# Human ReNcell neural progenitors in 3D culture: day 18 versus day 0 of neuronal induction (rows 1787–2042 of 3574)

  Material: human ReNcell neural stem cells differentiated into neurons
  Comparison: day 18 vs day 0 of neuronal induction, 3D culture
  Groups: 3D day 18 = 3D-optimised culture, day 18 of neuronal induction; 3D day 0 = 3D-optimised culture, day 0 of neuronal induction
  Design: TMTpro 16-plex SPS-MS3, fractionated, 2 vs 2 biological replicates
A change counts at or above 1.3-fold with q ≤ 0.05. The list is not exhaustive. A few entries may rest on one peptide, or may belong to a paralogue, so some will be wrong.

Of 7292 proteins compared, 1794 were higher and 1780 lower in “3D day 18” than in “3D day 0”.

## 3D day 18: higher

| Symbol | Accession | Fold change | Consistent replicates | q |
| --- | --- | --- | --- | --- |
| TIAM1 | Q13009 | 1.7× | 2/2 | 0.008 |
| IQGAP3 | Q86VI3 | 1.7× | 2/2 | 0.02 |
| WDR7 | Q9Y4E6 | 1.7× | 2/2 | 0.005 |
| RINT1 | Q6NUQ1 | 1.7× | 2/2 | 0.003 |
| RHEB | Q15382 | 1.7× | 2/2 | 0.003 |
| GNA11 | P29992 | 1.7× | 2/2 | 0.007 |
| PIKFYVE | Q9Y2I7 | 1.7× | 2/2 | 0.004 |
| RHOG | P84095 | 1.7× | 2/2 | 0.005 |
| FBXL2 | Q9UKC9 | 1.7× | 2/2 | 0.006 |
| EXOC8 | Q8IYI6 | 1.7× | 2/2 | 0.003 |
| USP35 | Q9P2H5 | 1.7× | 2/2 | 0.006 |
| MYEF2 | Q9P2K5 | 1.7× | 2/2 | 0.004 |
| ATP5F1C | P36542 | 1.7× | 2/2 | 0.005 |
| MCCC2 | Q9HCC0 | 1.7× | 2/2 | 0.004 |
| HDHD3 | Q9BSH5 | 1.7× | 2/2 | 0.005 |
| SESN2 | P58004 | 1.7× | 2/2 | 0.02 |
| TRIP10 | Q15642 | 1.7× | 2/2 | 0.01 |
| PFKM | P08237 | 1.7× | 2/2 | 0.003 |
| INPP4A | Q96PE3 | 1.7× | 2/2 | 0.006 |
| PFKFB2 | O60825 | 1.7× | 2/2 | 0.009 |
| MFF | Q9GZY8 | 1.7× | 2/2 | 0.02 |
| NAPB | Q9H115 | 1.7× | 2/2 | 0.01 |
| MDN1 | Q9NU22 | 1.7× | 2/2 | 0.004 |
| CLCN6 | P51797 | 1.7× | 2/2 | 0.005 |
| BCL2L12 | Q9HB09 | 1.7× | 2/2 | 0.008 |
| APBB1 | O00213 | 1.7× | 2/2 | 0.005 |
| STIM1 | Q13586 | 1.7× | 2/2 | 0.004 |
| PNPO | Q9NVS9 | 1.7× | 2/2 | 0.007 |
| MT2A | P02795 | 1.7× | 2/2 | 0.008 |
| GYS2 | P54840 | 1.7× | 2/2 | 0.004 |
| LPCAT3 | Q6P1A2 | 1.7× | 2/2 | 0.005 |
| CHD7 | Q9P2D1 | 1.7× | 2/2 | 0.02 |
| ACOX3 | O15254 | 1.7× | 2/2 | 0.008 |
| ITGAV | P06756 | 1.7× | 2/2 | 0.005 |
| PIGK | Q92643 | 1.7× | 2/2 | 0.005 |
| SORCS2 | Q96PQ0 | 1.7× | 2/2 | 0.004 |
| VPS8 | Q8N3P4 | 1.7× | 2/2 | 0.003 |
| FRMD8 | Q9BZ67 | 1.7× | 2/2 | 0.008 |
| CLDND1 | Q9NY35 | 1.7× | 2/2 | 0.02 |
| HLA-B | P01889 | 1.7× | 2/2 | 0.008 |
| FAM234A | Q9H0X4 | 1.7× | 2/2 | 0.005 |
| OPTN | Q96CV9 | 1.7× | 2/2 | 0.005 |
| MAN2B1 | O00754 | 1.7× | 2/2 | 0.01 |
| TREX1 | Q9NSU2 | 1.7× | 2/2 | 0.007 |
| PIGS | Q96S52 | 1.7× | 2/2 | 0.005 |
| PLXNB1 | O43157 | 1.7× | 2/2 | 0.008 |
| JAK1 | P23458 | 1.7× | 2/2 | 0.003 |
| PDCD6IP | Q8WUM4 | 1.7× | 2/2 | 0.006 |
| EPB41L3 | Q9Y2J2 | 1.7× | 2/2 | 0.01 |
| ZNF608 | Q9ULD9 | 1.7× | 2/2 | 0.01 |
| PRUNE1 | Q86TP1 | 1.7× | 2/2 | 0.006 |
| PICK1 | Q9NRD5 | 1.7× | 2/2 | 0.04 |
| EMC4 | Q5J8M3 | 1.7× | 2/2 | 0.01 |
| TGFBRAP1 | Q8WUH2 | 1.7× | 2/2 | 0.004 |
| ERGIC1 | Q969X5 | 1.7× | 2/2 | 0.005 |
| HP1BP3 | Q5SSJ5 | 1.7× | 2/2 | 0.006 |
| FAHD1 | Q6P587 | 1.7× | 2/2 | 0.01 |
| PALM | O75781 | 1.7× | 2/2 | 0.01 |
| TOM1 | O60784 | 1.7× | 2/2 | 0.009 |
| TOR1B | O14657 | 1.7× | 2/2 | 0.009 |
| EBF2 | Q9HAK2 | 1.7× | 2/2 | 0.05 |
| DIP2B | Q9P265 | 1.7× | 2/2 | 0.004 |
| BBS2 | Q9BXC9 | 1.7× | 2/2 | 0.01 |
| LGR5 | O75473 | 1.7× | 2/2 | 0.03 |
| SLC25A24 | Q6NUK1 | 1.7× | 2/2 | 0.006 |
| ITGB4 | P16144 | 1.7× | 2/2 | 0.004 |
| ARL4C | P56559 | 1.7× | 2/2 | 0.01 |
| OPA3 | Q9H6K4 | 1.7× | 2/2 | 0.04 |
| TLN2 | Q9Y4G6 | 1.7× | 2/2 | 0.003 |
| ERP29 | P30040 | 1.7× | 2/2 | 0.005 |
| FPGT | O14772 | 1.7× | 2/2 | 0.005 |
| GNAQ | P50148 | 1.7× | 2/2 | 0.005 |
| CTSF | Q9UBX1 | 1.7× | 2/2 | 0.005 |
| KIAA0232 | Q92628 | 1.7× | 2/2 | 0.004 |
| NCALD | P61601 | 1.7× | 2/2 | 0.005 |
| ATP5PB | P24539 | 1.7× | 2/2 | 0.008 |
| CFAP418 | Q96NL8 | 1.7× | 2/2 | 0.03 |
| DGUOK | Q16854 | 1.7× | 2/2 | 0.007 |
| CCDC85C | A6NKD9 | 1.7× | 2/2 | 0.03 |
| TBC1D17 | Q9HA65 | 1.7× | 2/2 | 0.004 |
| MTX1 | Q13505 | 1.7× | 2/2 | 0.005 |
| TYK2 | P29597 | 1.7× | 2/2 | 0.004 |
| VPS51 | Q9UID3 | 1.7× | 2/2 | 0.02 |
| FERRY3 | Q9NQ89 | 1.7× | 2/2 | 0.006 |
| TNS3 | Q68CZ2 | 1.7× | 2/2 | 0.009 |
| TCP11L2 | Q8N4U5 | 1.7× | 2/2 | 0.01 |
| SUCLG2 | Q96I99 | 1.7× | 2/2 | 0.004 |
| SLC39A11 | Q8N1S5 | 1.7× | 2/2 | 0.01 |
| WDR91 | A4D1P6 | 1.7× | 2/2 | 0.007 |
| PDHX | O00330 | 1.7× | 2/2 | 0.004 |
| TMED1 | Q13445 | 1.7× | 2/2 | 0.004 |
| GYG2 | O15488 | 1.7× | 2/2 | 0.005 |
| SLC23A2 | Q9UGH3 | 1.7× | 2/2 | 0.01 |
| TOR2A | Q5JU69 | 1.7× | 2/2 | 0.005 |
| EZR | P15311 | 1.7× | 2/2 | 0.006 |
| ANK2 | Q01484 | 1.7× | 2/2 | 0.01 |
| TRIQK | Q629K1 | 1.7× | 2/2 | 0.004 |
| PANK4 | Q9NVE7 | 1.7× | 2/2 | 0.004 |
| KLHL22 | Q53GT1 | 1.7× | 2/2 | 0.005 |
| MBD1 | Q9UIS9 | 1.7× | 2/2 | 0.008 |
| MEGF10 | Q96KG7 | 1.7× | 2/2 | 0.02 |
| WDFY3 | Q8IZQ1 | 1.7× | 2/2 | 0.006 |
| TMED7 | Q9Y3B3 | 1.7× | 2/2 | 0.01 |
| GPC4 | O75487 | 1.7× | 2/2 | 0.04 |
| MPP1 | Q00013 | 1.7× | 2/2 | 0.005 |
| TYRO3 | Q06418 | 1.7× | 2/2 | 0.01 |
| PHF20L1 | A8MW92 | 1.7× | 2/2 | 0.01 |
| WASHC5 | Q12768 | 1.7× | 2/2 | 0.004 |
| ABCB10 | Q9NRK6 | 1.7× | 2/2 | 0.007 |
| CAND2 | O75155 | 1.7× | 2/2 | 0.004 |
| CRBN | Q96SW2 | 1.7× | 2/2 | 0.004 |
| TRAPPC8 | Q9Y2L5 | 1.7× | 2/2 | 0.004 |
| TRO | Q12816 | 1.7× | 2/2 | 0.009 |
| PRC1 | O43663 | 1.7× | 2/2 | 0.02 |
| VPS53 | Q5VIR6 | 1.7× | 2/2 | 0.005 |
| GNB1 | P62873 | 1.7× | 2/2 | 0.01 |
| SIAH1 | Q8IUQ4 | 1.7× | 2/2 | 0.005 |
| ITGB1 | P05556 | 1.6× | 2/2 | 0.01 |
| SYNC | Q9H7C4 | 1.6× | 2/2 | 0.02 |
| RNASET2 | O00584 | 1.6× | 2/2 | 0.02 |
| RGL1 | Q9NZL6 | 1.6× | 2/2 | 0.03 |
| ANO10 | Q9NW15 | 1.6× | 2/2 | 0.005 |
| GRIA1 | P42261 | 1.6× | 2/2 | 0.005 |
| PROM1 | O43490 | 1.6× | 2/2 | 0.005 |
| ADAM15 | Q13444 | 1.6× | 2/2 | 0.05 |
| VPS37B | Q9H9H4 | 1.6× | 2/2 | 0.004 |
| TMEM222 | Q9H0R3 | 1.6× | 2/2 | 0.004 |
| RAB9A | P51151 | 1.6× | 2/2 | 0.004 |

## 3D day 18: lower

| Gene | Protein id | Fold change | Consistent replicates | q |
| --- | --- | --- | --- | --- |
| AKAP8L | Q9ULX6 | 1.7× | 2/2 | 0.03 |
| CDCA8 | Q53HL2 | 1.7× | 2/2 | 0.009 |
| EIF1AD | Q8N9N8 | 1.7× | 2/2 | 0.005 |
| POP1 | Q99575 | 1.7× | 2/2 | 0.01 |
| AFAP1L2 | Q8N4X5 | 1.7× | 2/2 | 0.005 |
| ECE1 | P42892 | 1.7× | 2/2 | 0.005 |
| TRMT1L | Q7Z2T5 | 1.7× | 2/2 | 0.04 |
| CNOT3 | O75175 | 1.7× | 2/2 | 0.01 |
| SELENOS | Q9BQE4 | 1.7× | 2/2 | 0.006 |
| MPHOSPH6 | Q99547 | 1.7× | 2/2 | 0.004 |
| RSF1 | Q96T23 | 1.7× | 2/2 | 0.006 |
| UBE2Z | Q9H832 | 1.7× | 2/2 | 0.02 |
| ROBO1 | Q9Y6N7 | 1.7× | 2/2 | 0.01 |
| SMC4 | Q9NTJ3 | 1.7× | 2/2 | 0.007 |
| SLC11A2 | P49281 | 1.7× | 2/2 | 0.006 |
| NCOR1 | O75376 | 1.7× | 2/2 | 0.006 |
| ZNF644 | Q9H582 | 1.7× | 2/2 | 0.004 |
| METTL15 | A6NJ78 | 1.7× | 2/2 | 0.005 |
| SMS | P52788 | 1.7× | 2/2 | 0.005 |
| WDR43 | Q15061 | 1.7× | 2/2 | 0.01 |
| EXTL3 | O43909 | 1.7× | 2/2 | 0.008 |
| COPZ1 | P61923 | 1.7× | 2/2 | 0.02 |
| ZPR1 | O75312 | 1.7× | 2/2 | 0.006 |
| CWF19L1 | Q69YN2 | 1.7× | 2/2 | 0.01 |
| TRUB2 | O95900 | 1.7× | 2/2 | 0.005 |
| SLIRP | Q9GZT3 | 1.7× | 2/2 | 0.02 |
| ANKRD40 | Q6AI12 | 1.7× | 2/2 | 0.02 |
| PDLIM4 | P50479 | 1.7× | 2/2 | 0.05 |
| NOP14 | P78316 | 1.7× | 2/2 | 0.006 |
| DENR | O43583 | 1.7× | 2/2 | 0.005 |
| BID | P55957 | 1.7× | 2/2 | 0.008 |
| LSM2 | Q9Y333 | 1.7× | 2/2 | 0.009 |
| RBM10 | P98175 | 1.7× | 2/2 | 0.005 |
| TAF7 | Q15545 | 1.7× | 2/2 | 0.02 |
| EXOSC1 | Q9Y3B2 | 1.7× | 2/2 | 0.008 |
| AHSA1 | O95433 | 1.7× | 2/2 | 0.004 |
| NAMPT | P43490 | 1.7× | 2/2 | 0.004 |
| YWHAH | Q04917 | 1.7× | 2/2 | 0.008 |
| PLXNB3 | Q9ULL4 | 1.7× | 2/2 | 0.004 |
| KIF15 | Q9NS87 | 1.7× | 2/2 | 0.007 |
| STX16 | O14662 | 1.7× | 2/2 | 0.03 |
| DHX37 | Q8IY37 | 1.7× | 2/2 | 0.005 |
| PPT1 | P50897 | 1.7× | 2/2 | 0.01 |
| NAAA | Q02083 | 1.7× | 2/2 | 0.02 |
| ERAL1 | O75616 | 1.7× | 2/2 | 0.004 |
| IK | Q13123 | 1.7× | 2/2 | 0.009 |
| ZNRF2 | Q8NHG8 | 1.7× | 2/2 | 0.02 |
| NLN | Q9BYT8 | 1.7× | 2/2 | 0.009 |
| CYGB | Q8WWM9 | 1.7× | 2/2 | 0.03 |
| ZNF358 | Q9NW07 | 1.7× | 2/2 | 0.009 |
| UBE2L3 | P68036 | 1.7× | 2/2 | 0.02 |
| ZFR | Q96KR1 | 1.7× | 2/2 | 0.004 |
| OTUD4 | Q01804 | 1.7× | 2/2 | 0.006 |
| EXOSC10 | Q01780 | 1.7× | 2/2 | 0.004 |
| PPIF | P30405 | 1.7× | 2/2 | 0.02 |
| UNG | P13051 | 1.7× | 2/2 | 0.04 |
| COL6A1 | P12109 | 1.7× | 2/2 | 0.004 |
| TGFB1 | P01137 | 1.7× | 2/2 | 0.05 |
| TONSL | Q96HA7 | 1.7× | 2/2 | 0.02 |
| ZNF280C | Q8ND82 | 1.7× | 2/2 | 0.007 |
| VIM | P08670 | 1.7× | 2/2 | 0.005 |
| GEMIN8 | Q9NWZ8 | 1.7× | 2/2 | 0.02 |
| PAWR | Q96IZ0 | 1.7× | 2/2 | 0.03 |
| UBAP1 | Q9NZ09 | 1.7× | 2/2 | 0.01 |
| YLPM1 | P49750 | 1.7× | 2/2 | 0.006 |
| VCL | P18206 | 1.7× | 2/2 | 0.01 |
| P4HTM | Q9NXG6 | 1.7× | 2/2 | 0.009 |
| CEMIP2 | Q9UHN6 | 1.7× | 2/2 | 0.006 |
| NNMT | P40261 | 1.7× | 2/2 | 0.01 |
| CAPG | P40121 | 1.7× | 2/2 | 0.006 |
| BIN3 | Q9NQY0 | 1.7× | 2/2 | 0.007 |
| RBMS2 | Q15434 | 1.7× | 2/2 | 0.01 |
| SUB1 | P53999 | 1.7× | 2/2 | 0.004 |
| POM121 | Q96HA1 | 1.7× | 2/2 | 0.02 |
| GATAD2B | Q8WXI9 | 1.7× | 2/2 | 0.005 |
| PSMA3 | P25788 | 1.7× | 2/2 | 0.01 |
| PSMA6 | P60900 | 1.7× | 2/2 | 0.006 |
| HELLS | Q9NRZ9 | 1.7× | 2/2 | 0.03 |
| POLR3F | Q9H1D9 | 1.7× | 2/2 | 0.004 |
| BOP1 | Q14137 | 1.7× | 2/2 | 0.006 |
| BICD1 | Q96G01 | 1.7× | 2/2 | 0.01 |
| CCDC6 | Q16204 | 1.7× | 2/2 | 0.005 |
| LIG1 | P18858 | 1.7× | 2/2 | 0.01 |
| PSTPIP2 | Q9H939 | 1.7× | 2/2 | 0.02 |
| KTN1 | Q86UP2 | 1.7× | 2/2 | 0.005 |
| CUX1 | P39880 | 1.7× | 2/2 | 0.01 |
| UFM1 | P61960 | 1.7× | 2/2 | 0.006 |
| ZNRD2 | O60232 | 1.7× | 2/2 | 0.02 |
| SERPINF1 | P36955 | 1.7× | 2/2 | 0.007 |
| NUP37 | Q8NFH4 | 1.7× | 2/2 | 0.005 |
| ETF1 | P62495 | 1.7× | 2/2 | 0.006 |
| IGBP1 | P78318 | 1.6× | 2/2 | 0.004 |
| ANK1 | P16157 | 1.6× | 2/2 | 0.007 |
| CEP41 | Q9BYV8 | 1.6× | 2/2 | 0.008 |
| WASF1 | Q92558 | 1.6× | 2/2 | 0.01 |
| MRPL49 | Q13405 | 1.6× | 2/2 | 0.05 |
| GTF2B | Q00403 | 1.6× | 2/2 | 0.005 |
| CAST | P20810 | 1.6× | 2/2 | 0.04 |
| PSMA4 | P25789 | 1.6× | 2/2 | 0.01 |
| PATZ1 | Q9HBE1 | 1.6× | 2/2 | 0.005 |
| SNRPE | P62304 | 1.6× | 2/2 | 0.03 |
| ALKBH2 | Q6NS38 | 1.6× | 2/2 | 0.004 |
| TIMM8A | O60220 | 1.6× | 2/2 | 0.01 |
| FMNL3 | Q8IVF7 | 1.6× | 2/2 | 0.03 |
| GLO1 | Q04760 | 1.6× | 2/2 | 0.008 |
| TIAL1 | Q01085 | 1.6× | 2/2 | 0.009 |
| PPIA | P62937 | 1.6× | 2/2 | 0.01 |
| XRCC6 | P12956 | 1.6× | 2/2 | 0.007 |
| KANK1 | Q14678 | 1.6× | 2/2 | 0.005 |
| MYL6 | P60660 | 1.6× | 2/2 | 0.005 |
| TKT | P29401 | 1.6× | 2/2 | 0.01 |
| STIP1 | P31948 | 1.6× | 2/2 | 0.004 |
| MRPS21 | P82921 | 1.6× | 2/2 | 0.01 |
| WARS1 | P23381 | 1.6× | 2/2 | 0.01 |
| LSM11 | P83369 | 1.6× | 2/2 | 0.004 |
| ALDOA | P04075 | 1.6× | 2/2 | 0.01 |
| EML1 | O00423 | 1.6× | 2/2 | 0.01 |
| MACF1 | Q9UPN3 | 1.6× | 2/2 | 0.004 |
| CLTA | P09496 | 1.6× | 2/2 | 0.009 |
| WDR54 | Q9H977 | 1.6× | 2/2 | 0.04 |
| SINHCAF | Q9NP50 | 1.6× | 2/2 | 0.009 |
| COX6B1 | P14854 | 1.6× | 2/2 | 0.03 |
| MINPP1 | Q9UNW1 | 1.6× | 2/2 | 0.007 |
| IMPDH1 | P20839 | 1.6× | 2/2 | 0.008 |
| RPS12 | P25398 | 1.6× | 2/2 | 0.005 |
| RRP7A | Q9Y3A4 | 1.6× | 2/2 | 0.02 |
| UBE2V1 | Q13404 | 1.6× | 2/2 | 0.01 |
| EIF3L | Q9Y262 | 1.6× | 2/2 | 0.004 |